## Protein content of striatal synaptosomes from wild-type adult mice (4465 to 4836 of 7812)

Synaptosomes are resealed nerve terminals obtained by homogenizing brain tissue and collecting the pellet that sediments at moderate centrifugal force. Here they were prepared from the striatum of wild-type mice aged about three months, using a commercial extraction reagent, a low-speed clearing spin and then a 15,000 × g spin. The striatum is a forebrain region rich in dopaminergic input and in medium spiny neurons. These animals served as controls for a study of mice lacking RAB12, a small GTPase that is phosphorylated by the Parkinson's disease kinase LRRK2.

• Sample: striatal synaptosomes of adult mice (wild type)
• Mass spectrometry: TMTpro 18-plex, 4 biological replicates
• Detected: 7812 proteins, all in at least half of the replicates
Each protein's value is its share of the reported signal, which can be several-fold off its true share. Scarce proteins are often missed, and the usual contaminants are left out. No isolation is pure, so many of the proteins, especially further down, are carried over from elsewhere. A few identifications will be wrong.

• Lrch2: 9.3 ppm
• Cluh: 9.3 ppm
• Cfap298: 9.3 ppm, usual location: cytoplasm and cytoskeleton
• Tmem160: 9.3 ppm, usual location: mitochondrion
• Abcf3: 9.3 ppm
• Heatr4: 9.3 ppm
• Ptprr: 9.3 ppm, usual location: cell membrane and cytoplasm
• Ttr: 9.3 ppm, usual location: secreted
• Ddhd2: 9.3 ppm, usual location: cytoplasm and cytosol
• Rell1: 9.3 ppm, usual location: cell membrane
• Bnip1: 9.3 ppm, usual location: endoplasmic reticulum and mitochondrion
• Gosr2: 9.3 ppm, usual location: Golgi and endoplasmic reticulum
• Ube2i: 9.3 ppm, usual location: nucleus and cytoplasm
• Ngly1: 9.3 ppm, usual location: cytoplasm
• Tet2: 9.3 ppm, usual location: nucleus and chromosome
• Zdhhc20: 9.3 ppm, usual location: Golgi and cell membrane
• Sash1: 9.3 ppm, usual location: cytoplasm
• Adora2a: 9.3 ppm, usual location: cell membrane
• Snf8: 9.2 ppm, usual location: cytoplasm and endosome membrane
• Elovl5: 9.2 ppm, usual location: endoplasmic reticulum and cell projection
• Rbfox3: 9.2 ppm, usual location: nucleus and cytoplasm
• Ranbp3: 9.2 ppm
• Mrps7: 9.2 ppm, usual location: mitochondrion
• Akt1s1: 9.2 ppm, usual location: cytoplasm and cytosol
• Faf1: 9.2 ppm, usual location: nucleus
• Suox: 9.2 ppm, usual location: mitochondrion
• Tmppe: 9.2 ppm
• Ap1ar: 9.2 ppm
• Pitpnm3: 9.2 ppm, usual location: endomembrane system
• Brinp3: 9.2 ppm, usual location: secreted and mitochondrion
• Cd44: 9.2 ppm, usual location: cell membrane and cell projection
• Faxc: 9.2 ppm, usual location: membrane
• Retreg3: 9.2 ppm, usual location: endoplasmic reticulum
• Pnkd: 9.2 ppm, usual location: cell membrane and mitochondrion
• Kcnn1: 9.2 ppm
• Cbx5: 9.2 ppm, usual location: nucleus and chromosome
• Prkd1: 9.1 ppm, usual location: cytoplasm and cell membrane
• Mapk4: 9.1 ppm, usual location: cytoplasm and nucleus
• Camlg: 9.1 ppm, usual location: endoplasmic reticulum
• CNR7: 9.1 ppm
• Gramd4: 9.1 ppm, usual location: mitochondrion and endoplasmic reticulum
• Zmym4: 9.1 ppm
• Becn1: 9.1 ppm, usual location: cytoplasm and Golgi
• Gcat: 9.1 ppm, usual location: mitochondrion and nucleus
• Ube2h: 9.1 ppm
• Sdc2: 9.1 ppm, usual location: membrane
• Cbl: 9.1 ppm, usual location: cytoplasm and cell membrane
• ARHGAP33: 9.1 ppm
• Sphk2: 9.1 ppm, usual location: lysosome and cytoplasm
• Prkab2: 9.1 ppm
• Pld2: 9.1 ppm, usual location: cell membrane
• Tnks1bp1: 9.1 ppm, usual location: nucleus and cytoplasm
• Sarm1: 9.1 ppm, usual location: cytoplasm and cell projection
• Pcdhgc4: 9.1 ppm
• Rabl3: 9.1 ppm
• B4gat1: 9.1 ppm, usual location: Golgi
• Csk: 9.1 ppm, usual location: cytoplasm and cell membrane
• Ltn1: 9.1 ppm, usual location: cytoplasm and cytosol
• Pikfyve: 9 ppm, usual location: endosome membrane and early endosome membrane
• Asic2: 9 ppm, usual location: cell membrane
• Mrpl46: 9 ppm, usual location: mitochondrion
• Tmpo: 9 ppm, usual location: nucleus and chromosome
• Ulk3: 9 ppm, usual location: cytoplasm
• Dhx15: 9 ppm, usual location: nucleus and nucleolus
• Cdc37l1: 9 ppm, usual location: cytoplasm
• Coq10a: 9 ppm
• Foxred1: 9 ppm, usual location: mitochondrion
• Zdhhc2: 9 ppm, usual location: postsynaptic density and postsynaptic recycling endosome membrane
• Psmg1: 9 ppm, usual location: cytoplasm and endoplasmic reticulum
• Entpd5: 9 ppm, usual location: endoplasmic reticulum and secreted
• Slco1c1: 9 ppm, usual location: cell membrane
• Ankle2: 9 ppm, usual location: endoplasmic reticulum
• Tmcc1: 9 ppm, usual location: endoplasmic reticulum
• Malsu1: 9 ppm, usual location: mitochondrion
• Vma21: 9 ppm, usual location: endoplasmic reticulum and cytoplasmic vesicle
• Itgad: 9 ppm, usual location: membrane
• Nubpl: 9 ppm, usual location: mitochondrion
• Fam234a: 9 ppm, usual location: membrane
• Lactb2: 9 ppm, usual location: mitochondrion
• Fam135b: 9 ppm
• Golga1: 9 ppm, usual location: Golgi and cytoplasmic vesicle
• Aacs: 9 ppm, usual location: cytoplasm and cytosol
• 5730455P16Rik: 9 ppm
• Rpap3: 9 ppm
• Ctsz: 9 ppm, usual location: lysosome
• Herc4: 9 ppm, usual location: cytoplasm and cytosol
• Smarcc2: 8.9 ppm
• Dhx58: 8.9 ppm, usual location: cytoplasm
• Fam184a: 8.9 ppm
• Abcd1: 8.9 ppm, usual location: peroxisome and mitochondrion
• Top1: 8.9 ppm, usual location: nucleus and nucleolus
• Tbc1d15: 8.9 ppm, usual location: cytoplasm
• Nhsl2: 8.9 ppm
• Osbpl6: 8.9 ppm
• Ubap2: 8.9 ppm, usual location: nucleus and chromosome
• Elp4: 8.9 ppm, usual location: cytoplasm and nucleus
• Dpp7: 8.9 ppm, usual location: lysosome and cytoplasmic vesicle
• Mapk6: 8.9 ppm
• Kirrel3: 8.9 ppm, usual location: cell membrane and cell projection
• Igk: 8.9 ppm
• Pik3c2a: 8.9 ppm, usual location: cell membrane and cytoplasmic vesicle
• Slc25a35: 8.9 ppm, usual location: mitochondrion
• Rbm3: 8.9 ppm, usual location: nucleus and cytoplasm
• Asphd2: 8.9 ppm, usual location: membrane
• Rnf34: 8.9 ppm, usual location: cell membrane and endomembrane system
• Bmpr1a: 8.9 ppm, usual location: cell membrane and cell surface
• Atp11c: 8.9 ppm, usual location: cell membrane and endoplasmic reticulum
• Steep1: 8.9 ppm, usual location: cytoplasm and endoplasmic reticulum
• Mrpl30: 8.9 ppm, usual location: mitochondrion
• Npc2: 8.9 ppm, usual location: secreted and endoplasmic reticulum
• Tmem263: 8.9 ppm, usual location: membrane
• Ndfip1: 8.9 ppm, usual location: endosome membrane and Golgi
• Lrrtm3: 8.9 ppm, usual location: cell membrane and postsynaptic cell membrane
• Mvp: 8.9 ppm, usual location: cytoplasm and nucleus
• Anapc1: 8.9 ppm
• Palmd: 8.8 ppm, usual location: cytoplasm and cell projection
• Elmod2: 8.8 ppm
• Ankrd17: 8.8 ppm, usual location: cytoplasm and nucleus
• Thumpd1: 8.8 ppm
• Igsf9b: 8.8 ppm, usual location: cell membrane and postsynaptic cell membrane
• Spire2: 8.8 ppm, usual location: cytoplasm and cytoskeleton
• Pum2: 8.8 ppm, usual location: cytoplasm and cytoplasmic granule
• Gdpd5: 8.8 ppm, usual location: endomembrane system and cytoplasm
• Ankrd28: 8.8 ppm, usual location: nucleus and nucleoplasm
• Rint1: 8.8 ppm, usual location: cytoplasm and endoplasmic reticulum
• Rdh13: 8.8 ppm, usual location: mitochondrion
• Kctd10: 8.8 ppm, usual location: nucleus
• Ttpal: 8.8 ppm
• Cep290: 8.8 ppm, usual location: cytoplasm and cytoskeleton
• Ppp1r3f: 8.8 ppm, usual location: membrane
• Hsd17b7: 8.8 ppm, usual location: endoplasmic reticulum
• Jph2: 8.8 ppm, usual location: cell membrane and sarcoplasmic reticulum membrane
• Gba1: 8.8 ppm, usual location: lysosome
• Itga6: 8.8 ppm, usual location: cell membrane
• Brap: 8.8 ppm, usual location: cytoplasm
• Mospd2: 8.8 ppm, usual location: endoplasmic reticulum
• Chml: 8.8 ppm, usual location: cytoplasm and cytosol
• Odr4: 8.7 ppm, usual location: membrane
• Niban2: 8.7 ppm, usual location: cytoplasm and cytosol
• Tbck: 8.7 ppm, usual location: cytoplasm and cytoskeleton
• Adap2: 8.7 ppm, usual location: cytoplasm and cell membrane
• Dennd4b: 8.7 ppm, usual location: Golgi
• Lysmd1: 8.7 ppm
• Ptbp3: 8.7 ppm
• Ahsa2: 8.7 ppm
• Ndufaf7: 8.7 ppm, usual location: mitochondrion
• Minpp1: 8.7 ppm, usual location: endoplasmic reticulum and secreted
• Ppat: 8.7 ppm
• 1110004F10Rik: 8.7 ppm
• Evi5: 8.7 ppm
• Smarcal1: 8.7 ppm, usual location: nucleus
• Usp12: 8.7 ppm, usual location: nucleus and cytoplasm
• Tyro3: 8.7 ppm, usual location: cell membrane
• Spast: 8.7 ppm, usual location: membrane and endoplasmic reticulum
• Nkiras1: 8.7 ppm, usual location: cytoplasm
• Nell2: 8.7 ppm, usual location: secreted
• Tsr2: 8.7 ppm
• Noct: 8.7 ppm, usual location: cytoplasm and nucleus
• Prph: 8.7 ppm, usual location: cytoplasm and cytoskeleton
• Fam120c: 8.7 ppm
• Ankib1: 8.6 ppm
• Pcnp: 8.6 ppm, usual location: nucleus
• Mrpl20: 8.6 ppm, usual location: mitochondrion
• Nherf2: 8.6 ppm, usual location: endomembrane system and nucleus
• Mrps18b: 8.6 ppm, usual location: mitochondrion
• Bag3: 8.6 ppm, usual location: nucleus and cytoplasm
• Gpsm2: 8.6 ppm, usual location: cytoplasm and cell cortex
• Sec16a: 8.6 ppm, usual location: endoplasmic reticulum and Golgi
• Ufm1: 8.6 ppm, usual location: nucleus and cytoplasm
• Pcm1: 8.6 ppm, usual location: cytoplasm and cytoskeleton
• Sdf4: 8.6 ppm, usual location: Golgi
• Tpmt: 8.6 ppm, usual location: cytoplasm
• Gm61593: 8.6 ppm
• Tmf1: 8.6 ppm, usual location: cytoplasm and nucleus
• Rbbp4: 8.6 ppm, usual location: nucleus and chromosome
• Smim12: 8.6 ppm, usual location: membrane
• Fgd4: 8.6 ppm, usual location: cytoplasm and cytoskeleton
• Rad50: 8.6 ppm, usual location: nucleus and chromosome
• Coa3: 8.6 ppm, usual location: mitochondrion
• Mmgt1: 8.6 ppm, usual location: endoplasmic reticulum and Golgi
• Glb1: 8.6 ppm, usual location: lysosome
• Poglut1: 8.5 ppm, usual location: endoplasmic reticulum
• Tial1: 8.5 ppm, usual location: nucleus and cytoplasm
• Lpcat2: 8.5 ppm, usual location: endoplasmic reticulum and Golgi
• Dpm1: 8.5 ppm, usual location: endoplasmic reticulum
• Pag1: 8.5 ppm, usual location: cell membrane
• Pon2: 8.5 ppm, usual location: membrane
• Dhdh: 8.5 ppm
• Nucks1: 8.5 ppm, usual location: nucleus and chromosome
• Magt1: 8.5 ppm, usual location: cell membrane and endoplasmic reticulum
• Pak5: 8.5 ppm, usual location: mitochondrion and cytoplasm
• Tmem19: 8.5 ppm, usual location: membrane
• Fbxo6: 8.5 ppm, usual location: cytoplasm
• Amfr: 8.5 ppm, usual location: endoplasmic reticulum
• Coq5: 8.5 ppm, usual location: mitochondrion
• Celf3: 8.5 ppm, usual location: nucleus and cytoplasm
• Atp9b: 8.5 ppm, usual location: Golgi
• Sec11c: 8.5 ppm, usual location: endoplasmic reticulum
• Snx18: 8.5 ppm
• Mtss2: 8.5 ppm, usual location: cytoplasm and cell projection
• Rmdn2: 8.5 ppm, usual location: membrane and cytoplasm
• Ints2: 8.4 ppm, usual location: nucleus and cytoplasm
• Commd3: 8.4 ppm, usual location: cytoplasm and nucleus
• Prkg2: 8.4 ppm
• Hlcs: 8.4 ppm, usual location: cytoplasm and mitochondrion
• Tmem181a: 8.4 ppm
• Retreg2: 8.4 ppm, usual location: endoplasmic reticulum
• Map3k13: 8.4 ppm, usual location: cytoplasm and membrane
• Armcx3: 8.4 ppm, usual location: mitochondrion and cytoplasm
• Lrrc28: 8.4 ppm
• Tmem9: 8.4 ppm, usual location: lysosome and late endosome membrane
• Mrps16: 8.4 ppm, usual location: mitochondrion
• Dglucy: 8.4 ppm, usual location: mitochondrion
• Smarca2: 8.4 ppm, usual location: nucleus
• Stx17: 8.4 ppm, usual location: endoplasmic reticulum and smooth endoplasmic reticulum membrane
• Smap: 8.4 ppm
• Igbp1: 8.4 ppm, usual location: cytoplasm
• Vangl2: 8.4 ppm, usual location: cell membrane
• Ptcd2: 8.4 ppm, usual location: mitochondrion
• Hp1bp3: 8.4 ppm, usual location: nucleus and chromosome
• Mcoln1: 8.4 ppm, usual location: late endosome membrane and lysosome
• Dcps: 8.4 ppm, usual location: cytoplasm and nucleus
• Spry2: 8.4 ppm, usual location: cytoplasm and cytoskeleton
• Sestd1: 8.4 ppm
• Timp2: 8.4 ppm, usual location: secreted
• Hecw1: 8.3 ppm, usual location: cytoplasm
• Znf330: 8.3 ppm, usual location: nucleus and nucleolus
• Acad11: 8.3 ppm, usual location: peroxisome and mitochondrion
• Map3k12: 8.3 ppm, usual location: cytoplasm and cell membrane
• Utrn: 8.3 ppm
• Setd3: 8.3 ppm, usual location: cytoplasm and nucleus
• Trappc2l: 8.3 ppm, usual location: cytoplasm and perinuclear region
• Tab1: 8.3 ppm, usual location: cytoplasm and cytosol
• Ergic3: 8.3 ppm, usual location: endoplasmic reticulum and Golgi
• Zfpl1: 8.3 ppm, usual location: Golgi
• Pld1: 8.3 ppm, usual location: cytoplasm and perinuclear region
• Slc26a6: 8.3 ppm, usual location: cell membrane and apical cell membrane
• Pcsk1: 8.3 ppm, usual location: cytoplasmic vesicle and secretory vesicle
• Glra2: 8.3 ppm, usual location: postsynaptic cell membrane and synapse
• Tbc1d9: 8.3 ppm
• Agtpbp1: 8.3 ppm, usual location: cytoplasm and cytosol
• Ikbkg: 8.3 ppm, usual location: cytoplasm and nucleus
• Ptbp1: 8.3 ppm, usual location: nucleus
• Q9D9H8 Mitochondrial protein C2orf69 homolog: 8.3 ppm, usual location: mitochondrion
• Cyp2j9: 8.3 ppm
• Rpl36: 8.3 ppm, usual location: cytoplasm and cytosol
• Ankhd1: 8.3 ppm
• Pik3cb: 8.3 ppm, usual location: cytoplasm and nucleus
• Kcnc3: 8.3 ppm, usual location: cell membrane and presynaptic cell membrane
• Jph1: 8.3 ppm, usual location: cell membrane and endoplasmic reticulum
• Prex2: 8.3 ppm
• Aftph: 8.3 ppm, usual location: cytoplasm and perinuclear region
• Mrpl10: 8.3 ppm, usual location: mitochondrion
• Ferry3: 8.3 ppm, usual location: cytoplasm and early endosome
• Slc7a3: 8.3 ppm, usual location: cell membrane
• Pard3: 8.3 ppm, usual location: cytoplasm and endomembrane system
• Tmem223: 8.2 ppm, usual location: mitochondrion
• Kcnj16: 8.2 ppm, usual location: membrane and basolateral cell membrane
• Uchl5: 8.2 ppm, usual location: cytoplasm and nucleus
• Arxes1: 8.2 ppm, usual location: endoplasmic reticulum
• Timm8b: 8.2 ppm, usual location: mitochondrion
• Ppm1g: 8.2 ppm, usual location: nucleus and membrane
• Mkln1: 8.2 ppm, usual location: cytoplasm and cytosol
• Enpp5: 8.2 ppm, usual location: secreted and membrane
• Rbms3: 8.2 ppm, usual location: cytoplasm
• Lyrm7: 8.2 ppm, usual location: mitochondrion
• Syne2: 8.2 ppm, usual location: nucleus and sarcoplasmic reticulum membrane
• Nt5c3b: 8.2 ppm, usual location: cytoplasm
• Htra1: 8.2 ppm, usual location: cell membrane and secreted
• Fcho2: 8.2 ppm, usual location: membrane and clathrin-coated pit
• Fam185a: 8.2 ppm
• Slc25a40: 8.2 ppm, usual location: mitochondrion
• Dhx29: 8.2 ppm, usual location: cytoplasm
• Mipep: 8.2 ppm, usual location: mitochondrion
• Usp32: 8.2 ppm, usual location: Golgi
• Lpcat3: 8.2 ppm, usual location: endoplasmic reticulum
• Zfyve21: 8.2 ppm, usual location: cell junction and focal adhesion
• Sec11a: 8.2 ppm, usual location: endoplasmic reticulum
• Igfbp4: 8.2 ppm, usual location: secreted
• Adgrb2: 8.2 ppm, usual location: cell membrane and secreted
• Slitrk5: 8.2 ppm, usual location: membrane
• Exd2: 8.2 ppm, usual location: mitochondrion and nucleus
• Fbxo3: 8.2 ppm, usual location: nucleus
• Fga: 8.1 ppm, usual location: secreted
• Slc7a2: 8.1 ppm, usual location: cell membrane
• Mrpl18: 8.1 ppm, usual location: mitochondrion
• Dennd10: 8.1 ppm, usual location: late endosome
• Cnot2: 8.1 ppm, usual location: cytoplasm and nucleus
• Tigar: 8.1 ppm, usual location: cytoplasm and nucleus
• Tbcel: 8.1 ppm, usual location: cytoplasm and cytoskeleton
• Zfand2b: 8.1 ppm, usual location: endoplasmic reticulum
• Susd5: 8.1 ppm
• Sgsm2: 8.1 ppm, usual location: cytoplasm and melanosome
• Ttc39a: 8.1 ppm
• Tmem222: 8.1 ppm, usual location: membrane and cell projection
• Cybc1: 8.1 ppm, usual location: endoplasmic reticulum
• Mri1: 8.1 ppm, usual location: cytoplasm and nucleus
• Csad: 8.1 ppm
• Txlng: 8.1 ppm, usual location: nucleus and cytoplasm
• Rps6ka5: 8 ppm, usual location: nucleus
• Pank4: 8 ppm, usual location: cytoplasm
• Stk32b: 8 ppm
• Ablim3: 8 ppm, usual location: cytoplasm
• Kdm5d: 8 ppm, usual location: nucleus
• Plekha1: 8 ppm, usual location: cytoplasm and cell membrane
• Abcg1: 8 ppm, usual location: endoplasmic reticulum and Golgi
• Slc33a1: 8 ppm, usual location: endoplasmic reticulum
• Hykk: 8 ppm, usual location: cytoplasm
• Fads1: 8 ppm, usual location: endoplasmic reticulum and mitochondrion
• Hmgcs2: 8 ppm, usual location: mitochondrion
• Abca1: 8 ppm, usual location: cell membrane and endosome
• Wwc1: 8 ppm, usual location: cytoplasm and perinuclear region
• Dcun1d1: 8 ppm, usual location: nucleus and cytoplasm
• Usp8: 8 ppm, usual location: cytoplasm and nucleus
• Xpnpep3: 8 ppm, usual location: mitochondrion and cytoplasm
• Tmem121b: 8 ppm
• Kcnb2: 8 ppm, usual location: cell membrane and perikaryon
• Nrbf2: 8 ppm, usual location: nucleus and cytoplasm
• Napepld: 8 ppm, usual location: Golgi and early endosome membrane
• Ubr1: 8 ppm, usual location: cytoplasm and cytosol
• Ksr2: 8 ppm, usual location: cytoplasm and membrane
• Csdc2: 8 ppm, usual location: nucleus and cytoplasm
• Gm7298: 8 ppm
• Tbl1x: 8 ppm, usual location: nucleus
• Cnn2: 8 ppm
• Wdr77: 8 ppm, usual location: nucleus and cytoplasm
• Lamtor1: 7.9 ppm, usual location: lysosome and late endosome membrane
• Gm49368: 7.9 ppm
• Tpr: 7.9 ppm, usual location: nucleus and nuclear pore complex
• Eif5b: 7.9 ppm, usual location: cytoplasm
• Abca3: 7.9 ppm, usual location: endosome and multivesicular body membrane
• Frs2: 7.9 ppm, usual location: membrane
• Timm23: 7.9 ppm, usual location: mitochondrion
• Cyp51a1: 7.9 ppm, usual location: endoplasmic reticulum and microsome membrane
• Ddx25: 7.9 ppm, usual location: cytoplasm and nucleus
• Gab1: 7.9 ppm
• Clcn7: 7.9 ppm, usual location: lysosome
• Mfsd6: 7.9 ppm, usual location: membrane
• Dennd1b: 7.9 ppm, usual location: cytoplasm and cytosol
• Fam91a1: 7.9 ppm, usual location: Golgi and cytoplasmic vesicle
• Rps6ka4: 7.9 ppm, usual location: nucleus
• Htr1b: 7.9 ppm, usual location: cell membrane
• Lingo3: 7.9 ppm, usual location: membrane
• Nphp1: 7.9 ppm, usual location: cell junction and adherens junction
• Phlda3: 7.9 ppm, usual location: cytoplasm and membrane
• Pir: 7.9 ppm, usual location: nucleus and cytoplasm
• Trappc2: 7.8 ppm, usual location: cytoplasm and perinuclear region
• Rnf11: 7.8 ppm, usual location: early endosome and recycling endosome
• Cpt1b: 7.8 ppm, usual location: mitochondrion
• Dnajc30: 7.8 ppm, usual location: mitochondrion
• Sytl2: 7.8 ppm, usual location: melanosome membrane and cell membrane
• Cbs: 7.8 ppm, usual location: cytoplasm and nucleus
• Speg: 7.8 ppm, usual location: nucleus
• Flnb: 7.8 ppm, usual location: cytoplasm and cell cortex
• Kcnh5: 7.8 ppm, usual location: membrane
• Cd55: 7.8 ppm, usual location: cell membrane
• Rbm5: 7.8 ppm, usual location: nucleus
• Phlpp1: 7.8 ppm, usual location: cytoplasm and membrane
• Pfkfb2: 7.8 ppm
• Map3k10: 7.8 ppm
• Usp47: 7.8 ppm, usual location: cytoplasm
• Tmem41b: 7.8 ppm, usual location: endoplasmic reticulum and endomembrane system
• Slitrk4: 7.8 ppm, usual location: membrane and cell membrane
• Insr: 7.8 ppm, usual location: cell membrane and recycling endosome membrane
• Tp53bp2: 7.8 ppm, usual location: cytoplasm and perinuclear region
• Ctbs: 7.8 ppm, usual location: lysosome
• Cracd: 7.8 ppm
• Prkci: 7.8 ppm, usual location: cytoplasm and membrane
• Plscr3: 7.8 ppm, usual location: mitochondrion and nucleus
• R3hdm2: 7.8 ppm, usual location: nucleus
• Cln5: 7.8 ppm, usual location: lysosome and membrane
• uc007ggu.2: 7.7 ppm